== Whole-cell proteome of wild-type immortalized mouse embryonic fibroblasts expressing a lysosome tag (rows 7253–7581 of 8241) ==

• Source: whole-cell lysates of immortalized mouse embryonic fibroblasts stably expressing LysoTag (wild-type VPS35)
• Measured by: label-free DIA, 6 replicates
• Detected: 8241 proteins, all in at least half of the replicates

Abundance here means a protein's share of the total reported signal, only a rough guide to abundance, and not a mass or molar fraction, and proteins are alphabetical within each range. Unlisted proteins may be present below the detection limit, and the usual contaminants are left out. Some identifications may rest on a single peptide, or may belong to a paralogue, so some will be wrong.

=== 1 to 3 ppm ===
• Abat – 4-aminobutyrate aminotransferase, mitochondrial [P61922]
• Adam19 – Disintegrin and metalloproteinase domain-containing protein 19 [O35674]
• Adck2 – Uncharacterized aarF domain-containing protein kinase 2 [Q6NSR3]
• Adipor1 – Adiponectin receptor protein 1 [Q91VH1]
• Akap8l – A-kinase anchor protein 8-like [Q9R0L7]
• Alas1 – 5-aminolevulinate synthase, non-specific, mitochondrial [Q8VC19]
• Alkbh8 – tRNA (carboxymethyluridine(34)-5-O)-methyltransferase ALKBH8 [Q80Y20]
• Amph – Amphiphysin [Q7TQF7]
• Angpt4 – Angiopoietin-4 [Q9WVH6]
• Angptl1/Angptl2 – Angiopoietin-related protein 1 [Q640P2]
• Ankrd49 – Ankyrin repeat domain-containing protein 49 [Q8VE42]
• Ankrd54 – Ankyrin repeat domain-containing protein 54 [Q91WK7]
• Antxr1 – Anthrax toxin receptor 1 [Q9CZ52]
• Arhgap44 – Rho GTPase-activating protein 44 [Q5SSM3]
• Arl10 – ADP-ribosylation factor-like protein 10 [Q9QXJ4]
• Arrdc1 – Arrestin domain-containing protein 1 [Q99KN1]
• Asap2/Asap1 – Arf-GAP with SH3 domain, ANK repeat and PH domain-containing protein 2 [Q7SIG6]
• Ash1l – Histone-lysine N-methyltransferase ASH1L [Q99MY8]
• Asxl2 – Putative Polycomb group protein ASXL2 [Q8BZ32]
• Atp10a – Phospholipid-transporting ATPase VA [O54827]
• Atp5pf – ATP synthase peripheral stalk subunit F6, mitochondrial [P97450]
• B3galnt2 – UDP-GalNAc:beta-1,3-N-acetylgalactosaminyltransferase 2 [Q8BG28]
• B4galnt1 – Beta-1,4 N-acetylgalactosaminyltransferase 1 [Q09200]
• Bdh1 – D-beta-hydroxybutyrate dehydrogenase, mitochondrial [Q80XN0]
• Blm – RecQ-like DNA helicase BLM [O88700]
• Bltp1 – Bridge-like lipid transfer protein family member 1 [A2AAE1]
• Brwd1 – Bromodomain and WD repeat-containing protein 1 [Q921C3]
• Bub1 – Mitotic checkpoint serine/threonine-protein kinase BUB1 [O08901]
• C1galt1 – Glycoprotein-N-acetylgalactosamine 3-beta-galactosyltransferase 1 [Q9JJ06]
• C1rb/C1ra – Complement C1r-B subcomponent [Q8CFG9]
• C2cd2l – Phospholipid transfer protein C2CD2L [Q80X80]
• Capn5 – Calpain-5 [O08688]
• Capn6 – Calpain-6 [O35646]
• Cbfa2t2 – Protein CBFA2T2 [O70374]
• Cblb – E3 ubiquitin-protein ligase CBL-B [Q3TTA7]
• Ccnd3 – G1/S-specific cyclin-D3 [P30282]
• Ccsap – Centriole, cilia and spindle-associated protein [Q8QZT2]
• Cdc26 – Anaphase-promoting complex subunit CDC26 [Q99JP4]
• Cdca7 – Cell division cycle-associated protein 7 [Q9D0M2]
• Cdk10 – Cyclin-dependent kinase 10 [Q3UMM4]
• Cemip – Cell migration-inducing and hyaluronan-binding protein [Q8BI06]
• Cenpl – Centromere protein L [Q3U3S3]
• Cenps – Centromere protein S [Q9D084]
• Cep104 – Centrosomal protein of 104 kDa [Q80V31]
• Cep120 – Centrosomal protein of 120 kDa [Q7TSG1]
• Cep128 – Centrosomal protein of 128 kDa [Q8BI22]
• Cep162 – Centrosomal protein of 162 kDa [Q6ZQ06]
• Cep44 – Centrosomal protein of 44 kDa [Q5HZK1]
• Cep57l1 – Centrosomal protein CEP57L1 [Q8VDS7]
• Cep63 – Centrosomal protein of 63 kDa [Q3UPP8]
• Cep72 – Centrosomal protein of 72 kDa [Q9D3R3]
• Chd9 – Chromodomain-helicase-DNA-binding protein 9 [Q8BYH8]
• Chtf8 – Chromosome transmission fidelity protein 8 homolog [P0CG15]
• Cinp – Cyclin-dependent kinase 2-interacting protein [Q9D0V8]
• Cluap1 – Clusterin-associated protein 1 [Q8R3P7]
• Cop1 – E3 ubiquitin-protein ligase COP1 [Q9R1A8]
• Cox10 – Protoheme IX farnesyltransferase, mitochondrial [Q8CFY5]
• Cracd – Capping protein-inhibiting regulator of actin dynamics [Q5PR69]
• Crbn – Protein cereblon [Q8C7D2]
• Cry2 – Cryptochrome-2 [Q9R194]
• Csnk1g3 – Casein kinase I isoform gamma-3 [Q8C4X2]
• Cstpp1 – Centriolar satellite-associated tubulin polyglutamylase complex regulator 1 [Q8BHR8]
• Ctsf – Cathepsin F [Q9R013]
• Cxxc5 – CXXC-type zinc finger protein 5 [Q91WA4]
• Dcun1d2 – DCN1-like protein 2 [Q8BZJ7]
• Dmac2 – Distal membrane-arm assembly complex protein 2 [Q9D7K5]
• Dnajc14 – DnaJ homolog subfamily C member 14 [Q921R4]
• Dnajc18 – DnaJ homolog subfamily C member 18 [Q9CZJ9]
• Dpcd – Protein DPCD [Q8BPA8]
• Dtna – Dystrobrevin alpha [Q9D2N4]
• E2f7 – Transcription factor E2F7 [Q6S7F2]
• Emp1 – Epithelial membrane protein 1 [P47801]
• Enc1 – Ectoderm-neural cortex protein 1 [O35709]
• Epb41l4b – Band 4.1-like protein 4B [Q9JMC8]
• Epha6 – Ephrin type-A receptor 6 [Q62413]
• Ets1 – Protein C-ets-1 [P27577]
• Evl – Ena/VASP-like protein [P70429]
• Fahd2a – Oxaloacetate tautomerase Fahd2a, mitochondrial [Q3TC72]
• Fam193b – Protein FAM193B [Q3U2K0]
• Fam234b – Protein FAM234B [Q8BYI8]
• Fastkd1 – FAST kinase domain-containing protein 1, mitochondrial [Q6DI86]
• Fbxl15 – F-box/LRR-repeat protein 15 [Q91W61]
• Fbxl2/Fbxl20 – F-box/LRR-repeat protein 2 [Q8BH16]
• Fbxl3 – F-box/LRR-repeat protein 3 [Q8C4V4]
• Fbxo21 – F-box only protein 21 [Q8VDH1]
• Flywch1 – FLYWCH-type zinc finger-containing protein 1 [Q8CI03]
• Fzd5 – Frizzled-5 [Q9EQD0]
• G2e3 – G2/M phase-specific E3 ubiquitin-protein ligase [Q5RJY2]
• Gnptg – N-acetylglucosamine-1-phosphotransferase subunit gamma [Q6S5C2]
• Gprc5b – G-protein coupled receptor family C group 5 member B [Q923Z0]
• Gramd1a – Protein Aster-A [Q8VEF1]
• Gsdma – Gasdermin-A [Q9EST1]
• Haghl – Hydroxyacylglutathione hydrolase-like protein [Q9DB32]
• Hapln1 – Hyaluronan and proteoglycan link protein 1 [Q9QUP5]
• Haspin – Serine/threonine-protein kinase haspin [Q9Z0R0]
• Hdac5 – Histone deacetylase 5 [Q9Z2V6]
• Hivep2 – Transcription factor HIVEP2 [Q3UHF7]
• Hmbox1 – Homeobox-containing protein 1 [Q8BJA3]
• Hoxd12 – Homeobox protein Hox-D12 [P23812]
• Hpdl – 4-hydroxyphenylpyruvate dioxygenase-like protein [Q8K248]
• Hps6 – BLOC-2 complex member HPS6 [Q8BLY7]
• Hus1 – Checkpoint protein HUS1 [Q8BQY8]
• Hyls1 – Centriolar and ciliogenesis-associated protein HYLS1 [Q9CXX0]
• Ifi205a – Interferon-activable protein 205-A [Q8CGE8]
• Ift81 – Intraflagellar transport protein 81 homolog [O35594]
• Igfbp2 – Insulin-like growth factor-binding protein 2 [P47877]
• Il12b – Interleukin-12 subunit beta [P43432]
• Il17ra – Interleukin-17 receptor A [Q60943]
• Il17rd – Interleukin-17 receptor D [Q8JZL1]
• Jade1 – Protein Jade-1 [Q6ZPI0]
• Jag1 – Protein jagged-1 [Q9QXX0]
• Kat2b – Histone acetyltransferase KAT2B [Q9JHD1]
• Kctd20 – BTB/POZ domain-containing protein KCTD20 [Q8CDD8]
• Kctd3 – BTB/POZ domain-containing protein KCTD3 [Q8BFX3]
• Kdm4b – Lysine-specific demethylase 4B [Q91VY5]
• Kdm5b – Lysine-specific demethylase 5B [Q80Y84]
• Khnyn – Protein KHNYN [Q80U38]
• Klf4 – Krueppel-like factor 4 [Q60793]
• Klf6 – Krueppel-like factor 6 [O08584]
• Ldlrap1 – Low density lipoprotein receptor adapter protein 1 [Q8C142]
• Lig4 – DNA ligase 4 [Q8BTF7]
• Lipg – Endothelial lipase [Q9WVG5]
• Lrif1 – Ligand-dependent nuclear receptor-interacting factor 1 [Q8CDD9]
• Lrig2 – Leucine-rich repeats and immunoglobulin-like domains protein 2 [Q52KR2]
• Lyrm2 – LYR motif-containing protein 2 [Q8R033]
• Lysmd3 – LysM and putative peptidoglycan-binding domain-containing protein 3 [Q99LE3]
• Mab21l1 – Putative nucleotidyltransferase MAB21L1 [O70299]
• Maf1 – Repressor of RNA polymerase III transcription MAF1 homolog [Q9D0U6]
• Malsu1 – Mitochondrial assembly of ribosomal large subunit protein 1 [Q9CWV0]
• Maml1 – Mastermind-like protein 1 [Q6T264]
• Map2k5 – Dual specificity mitogen-activated protein kinase kinase 5 [Q9WVS7]
• Map3k1 – Mitogen-activated protein kinase kinase kinase 1 [P53349]
• Mboat1 – Membrane-bound glycerophospholipid O-acyltransferase 1 [Q8BH98]
• Mcm10 – Protein MCM10 homolog [Q0VBD2]
• Mcm9 – DNA helicase MCM9 [Q2KHI9]
• Med7 – Mediator of RNA polymerase II transcription subunit 7 [Q9CZB6]
• Mex3b – RNA-binding protein MEX3B [Q69Z36]
• Mfsd3 – Major facilitator superfamily domain-containing protein 3 [Q5U419]
• Mier2 – Mesoderm induction early response protein 2 [Q3U3N0]
• Mis18bp1 – Mis18-binding protein 1 [Q80WQ8]
• Mllt10 – Protein AF-10 [O54826]
• Mlxip – MLX-interacting protein [Q2VPU4]
• Mmp11 – Stromelysin-3 [Q02853]
• Mon1a – Vacuolar fusion protein MON1 homolog A [Q6PDG8]
• Mospd3 – Motile sperm domain-containing protein 3 [Q8BGG6]
• Mppe1 – Metallophosphoesterase 1 [Q80XL7]
• Mrfap1 – MORF4 family-associated protein 1 [Q9CQL7]
• Mrm2 – rRNA methyltransferase 2, mitochondrial [Q9CPY0]
• Mrs2 – Magnesium transporter MRS2 homolog, mitochondrial [Q5NCE8]
• Msh3 – DNA mismatch repair protein Msh3 [P13705]
• Msl2 – E3 ubiquitin-protein ligase MSL2 [Q69ZF8]
• Mtfmt – Methionyl-tRNA formyltransferase, mitochondrial [Q9D799]
• Mthfs – 5-formyltetrahydrofolate cyclo-ligase [Q9D110]
• Mtm1 – Myotubularin [Q9Z2C5]
• Mtmr4 – Phosphatidylinositol-3,5-bisphosphate 3-phosphatase MTMR4 [Q91XS1]
• Mtrfr – Mitochondrial translation release factor in rescue [Q80VP5]
• Mtrr – Methionine synthase reductase [Q8C1A3]
• Mus81 – Structure-specific endonuclease subunit MUS81 [Q91ZJ0]
• Myrf – Myelin regulatory factor [Q3UR85]
• Ncoa3 – Nuclear receptor coactivator 3 [O09000]
• Ncoa7 – Nuclear receptor coactivator 7 [Q6DFV7]
• Ndfip2 – NEDD4 family-interacting protein 2 [Q91ZP6]
• Ndor1 – NADPH-dependent diflavin oxidoreductase 1 [A2AI05]
• Ndufab1 – Acyl carrier protein, mitochondrial [Q9CR21]
• Nek1 – Serine/threonine-protein kinase Nek1 [P51954]
• Nek4 – Serine/threonine-protein kinase Nek4 [Q9Z1J2]
• Neu3 – Sialidase-3 [Q9JMH7]
• Nfatc3 – Nuclear factor of activated T-cells, cytoplasmic 3 [P97305]
• Nhsl1 – NHS-like protein 1 [Q8CAF4]
• Nlgn4l – Neuroligin 4-like [B0F2B4]
• Nnt – NAD(P) transhydrogenase, mitochondrial [Q61941]
• Nsg1 – Neuronal vesicle trafficking-associated protein 1 [Q62092]
• Nsmaf – Protein FAN [O35242]
• Oscp1 – Protein OSCP1 [Q8BHW2]
• P33monox – Putative monooxygenase p33MONOX [Q9DBN4]
• Pabir1 – P2R1A-PPP2R2A-interacting phosphatase regulator 1 [Q9DB52]
• Pask – PAS domain-containing serine/threonine-protein kinase [Q8CEE6]
• Pbx3/Pbx2/Pbx1 – Pre-B-cell leukemia transcription factor 3 [O35317]
• PcgF3 – Polycomb group RING finger protein 3 [Q8BTQ0]
• Pdcd7 – Programmed cell death protein 7 [Q9WTY1]
• Pdgfc – Platelet-derived growth factor C [Q8CI19]
• Pdpn – Podoplanin [Q62011]
• Phf1 – PHD finger protein 1 [Q9Z1B8]
• Phf12 – PHD finger protein 12 [Q5SPL2]
• Phkg2 – Phosphorylase b kinase gamma catalytic chain, liver/testis isoform [Q9DB30]
• Pitpnm2 – Membrane-associated phosphatidylinositol transfer protein 2 [Q6ZPQ6]
• Pja1 – E3 ubiquitin-protein ligase Praja-1 [O55176]
• Pkp3 – Plakophilin-3 [Q9QY23]
• Pla2g12a – Group XIIA secretory phospholipase A2 [Q9EPR2]
• Plpp5 – Phospholipid phosphatase 5 [Q3UMZ3]
• Pmepa1 – Protein TMEPAI [Q9D7R2]
• Pmf1 – Polyamine-modulated factor 1 [Q9CPV5]
• Poc5 – Centrosomal protein POC5 [Q9DBS8]
• Polh – DNA polymerase eta [Q9JJN0]
• Polr2j – DNA-directed RNA polymerase II subunit RPB11 [O08740]
• Pot1 – Protection of telomeres protein 1 [Q91WC1]
• Prelid3b – PRELI domain containing protein 3B [Q9CYY7]
• Prorp – Mitochondrial ribonuclease P catalytic subunit [Q8JZY4]
• Prorsd1 – Prolyl-tRNA synthetase associated domain-containing protein 1 [Q9D820]
• Prxl2a – Peroxiredoxin-like 2A [Q9CYH2]
• Psen2 – Presenilin-2 [Q61144]
• Psenen – Gamma-secretase subunit PEN-2 [Q9CQR7]
• Ptov1 – Prostate tumor-overexpressed gene 1 protein homolog [Q91VU8]
• Pxmp4 – Peroxisomal membrane protein 4 [Q9JJW0]
• Pxylp1 – 2-phosphoxylose phosphatase 1 [Q8BHA9]
• Q5EBG8 – Uncharacterized protein C1orf50 homolog
• Q8BN57 – Protein C3orf33 homolog
• Q8CDN1 – Uncharacterized protein C3orf20 homolog
• Q99KU6 – Bombesin receptor-activated protein C6orf89 homolog
• R3hcc1l – Coiled-coil domain-containing protein R3HCC1L [Q8BJM3]
• Rbm38 – RNA-binding protein 38 [Q62176]
• Rcbtb1 – RCC1 and BTB domain-containing protein 1 [Q6NXM2]
• Rcor2/Rbmxl1/Rbmx – REST corepressor 2 [Q8C796]
• Recql4 – ATP-dependent DNA helicase Q4 [Q75NR7]
• Repin1 – DNA-binding protein REPIN1 [Q5U4E2]
• Rest – RE1-silencing transcription factor [Q8VIG1]
• Retsat – All-trans-retinol 13,14-reductase [Q64FW2]
• Rev3l – DNA polymerase zeta catalytic subunit [Q61493]
• Rex1bd – Required for excision 1-B domain-containing protein [Q9CYZ6]
• Rexo1 – RNA exonuclease 1 homolog [Q7TT28]
• Rftn2 – Raftlin-2 [Q8CHX7]
• Rgn – Regucalcin [Q64374]
• Rnf128 – E3 ubiquitin-protein ligase RNF128 [Q9D304]
• Rnf146 – E3 ubiquitin-protein ligase RNF146 [Q9CZW6]
• Rnf185 – E3 ubiquitin-protein ligase RNF185 [Q91YT2]
• Rnf4 – E3 ubiquitin-protein ligase RNF4 [Q9QZS2]
• Rpusd1 – RNA pseudouridylate synthase domain-containing protein 1 [Q8VCZ8]
• Rttn – Rotatin [Q8R4Y8]
• Rubcn – Run domain Beclin-1-interacting and cysteine-rich domain-containing protein [Q80U62]
• Rusc2 – AP-4 complex accessory subunit RUSC2 [Q80U22]
• Ryk – Tyrosine-protein kinase RYK [Q01887]
• Samd8 – Sphingomyelin synthase-related protein 1 [Q9DA37]
• Sap30l – Histone deacetylase complex subunit SAP30L [Q5SQF8]
• Scara3 – Scavenger receptor class A member 3 [Q8C850]
• Selenoh – Selenoprotein H [Q3UQA7]
• Sema3c – Semaphorin-3C [Q62181]
• Senp2 – Sentrin-specific protease 2 [Q91ZX6]
• Sepsecs – O-phosphoseryl-tRNA(Sec) selenium transferase [Q6P6M7]
• Sfxn5 – Sideroflexin-5 [Q925N0]
• Sgk1 – Serine/threonine-protein kinase Sgk1 [Q9WVC6]
• Sh3bp5l – SH3 domain-binding protein 5-like [Q99LH9]
• Shb – SH2 domain-containing adapter protein B [Q6PD21]
• Shfl – Shiftless antiviral inhibitor of ribosomal frameshifting protein homolog [Q8CAK3]
• Shkbp1 – SH3KBP1-binding protein 1 [Q6P7W2]
• Sirt7 – NAD-dependent protein deacetylase sirtuin-7 [Q8BKJ9]
• Ska2 – SKA complex subunit 2 [Q9CR46]
• Ski – Ski oncogene [Q60698]
• Slc25a44 – Solute carrier family 25 member 44 [Q8BGF9]
• Slc35d1 – Nucleotide sugar transporter SLC35D1 [A2AKQ0]
• Slc37a3 – Sugar phosphate exchanger 3 [Q3TIT8]
• Slc41a1 – Solute carrier family 41 member 1 [Q8BJA2]
• Slc4a10 – Sodium-driven chloride bicarbonate exchanger [Q5DTL9]
• Slc5a6 – Sodium-dependent multivitamin transporter [Q5U4D8]
• Slx4 – Structure-specific endonuclease subunit SLX4 [Q6P1D7]
• Slx4ip – Protein SLX4IP [Q9D7Y9]
• Snai1 – Zinc finger protein SNAI1 [Q02085]
• Snrnp35 – U11/U12 small nuclear ribonucleoprotein 35 kDa protein [Q9D384]
• Snrnp48 – U11/U12 small nuclear ribonucleoprotein 48 kDa protein [Q9D361]
• Snupn – Snurportin-1 [Q80W37]
• Snx13 – Sorting nexin-13 [Q6PHS6]
• Spag5 – Sperm-associated antigen 5 [Q7TME2]
• Spry4 – Protein sprouty homolog 4 [Q9WTP2]
• Stau2 – Double-stranded RNA-binding protein Staufen homolog 2 [Q8CJ67]
• Syk – Tyrosine-protein kinase SYK [P48025]
• Tada2a – Transcriptional adapter 2-alpha [Q8CHV6]
• Tasp1 – Threonine aspartase 1 [Q8R1G1]
• Tbc1d12 – TBC1 domain family member 12 [Q6A039]
• Tbc1d25 – TBC1 domain family member 25 [A1A5B6]
• Tbc1d9/Tbc1d9b – TBC1 domain family member 9 [Q3UYK3]
• Tceanc2 – Transcription elongation factor A N-terminal and central domain-containing protein 2 [Q8R2M0]
• Tctn1 – Tectonic-1 [Q8BZ64]
• Tctn2 – Tectonic-2 [Q2MV57]
• Tecpr1 – Tectonin beta-propeller repeat-containing protein 1 [Q80VP0]
• Tef – Thyrotroph embryonic factor [Q9JLC6]
• Tesk2 – Dual specificity testis-specific protein kinase 2 [Q8VCT9]
• Tex2 – Testis-expressed protein 2 [Q6ZPJ0]
• Tex9 – Testis-expressed protein 9 [Q9D845]
• Tfcp2 – Alpha-globin transcription factor CP2 [Q9ERA0]
• Thtpa – Thiamine-triphosphatase [Q8JZL3]
• Tmco3 – Transmembrane and coiled-coil domain-containing protein 3 [Q8BH01]
• Tmco6 – Transmembrane and coiled-coil domain-containing protein 6 [Q8BQX5]
• Tmeff1 – Tomoregulin-1 [Q6PFE7]
• Tmem135 – Transmembrane protein 135 [Q9CYV5]
• Tmem169 – Transmembrane protein 169 [Q8BG50]
• Tmem223 – Transmembrane protein 223 [Q9CQE2]
• Tmem38b – Trimeric intracellular cation channel type B [Q9DAV9]
• Tnfrsf12a – Tumor necrosis factor receptor superfamily member 12A [Q9CR75]
• Tpcn1 – Two pore calcium channel protein 1 [Q9EQJ0]
• Traf3ip2 – E3 ubiquitin ligase TRAF3IP2 [Q8N7N6]
• Traip – E3 ubiquitin-protein ligase TRAIP [Q8VIG6]
• Trerf1 – Transcriptional-regulating factor 1 [Q8BXJ2]
• Trim12a – Tripartite motif-containing protein 12A [Q99PQ1]
• Trmt44 – Probable tRNA (uracil-O(2)-)-methyltransferase [Q9D2Q2]
• Tspan2 – Tetraspanin-2 [Q922J6]
• Ttc14 – Tetratricopeptide repeat protein 14 [Q9CSP9]
• Ttc33 – Tetratricopeptide repeat protein 33 [Q9D6K7]
• Ttc8 – Tetratricopeptide repeat protein 8 [Q8VD72]
• Tuba1a – Tubulin alpha-1A chain [P68369]
• Tuba8 – Tubulin alpha-8 chain [Q9JJZ2]
• Tusc1 – Tumor suppressor candidate gene 1 protein homolog [Q673H1]
• Txlng – Gamma-taxilin [Q8BHN1]
• Txnrd3 – Thioredoxin reductase 3 [Q99MD6]
• Ube3b – Ubiquitin-protein ligase E3B [Q9ES34]
• Ubr3 – E3 ubiquitin-protein ligase UBR3 [Q5U430]
• Ugt1a6 – UDP-glucuronosyltransferase 1A6 [Q64435]
• Ulk1 – Serine/threonine-protein kinase ULK1 [O70405]
• Usp12 – Ubiquitin carboxyl-terminal hydrolase 12 [Q9D9M2]
• Usp54 – Ubiquitin carboxyl-terminal hydrolase 54 [Q8BL06]
• Uvssa – UV-stimulated scaffold protein A [Q9D479]
• Wasf1 – Actin-binding protein WASF1 [Q8R5H6]
• Wdr83 – WD repeat domain-containing protein 83 [Q9DAJ4]
• Wrap73 – WD repeat-containing protein WRAP73 [Q9JM98]
• Yju2b – Probable splicing factor YJU2B [Q9D516]
• Zbtb14 – Zinc finger and BTB domain-containing protein 14 [Q08376]
• Zbtb22 – Zinc finger and BTB domain-containing protein 22 [Q9Z0G7]
• Zbtb45 – Zinc finger and BTB domain-containing protein 45 [Q52KG4]
• Zc3h10 – Zinc finger CCCH domain-containing protein 10 [Q8R205]
• Zc3h8 – Zinc finger CCCH domain-containing protein 8 [Q9JJ48]
• Zdhhc18 – Palmitoyltransferase ZDHHC18 [Q5Y5T2]
• Zdhhc4 – Palmitoyltransferase ZDHHC4 [Q9D6H5]
• Zfhx4 – Zinc finger homeobox protein 4 [Q9JJN2]
• Zfp646 – Zinc finger protein 646 [Q6NV66]
• Zfpm2 – Zinc finger protein ZFPM2 [Q8CCH7]
• Zhx2 – Zinc fingers and homeoboxes protein 2 [Q8C0C0]
• Znf346 – Zinc finger protein 346 [Q9R0B7]
• Znf513 – Zinc finger protein 513 [Q6PD29]
• Znf668 – Zinc finger protein 668 [Q8K2R5]
• Znhit1 – Zinc finger HIT domain-containing protein 1 [Q8R331]
• Zrsr2-ps1 – U2 small nuclear ribonucleoprotein auxiliary factor 35 kDa subunit-related protein 2-like [Q64707]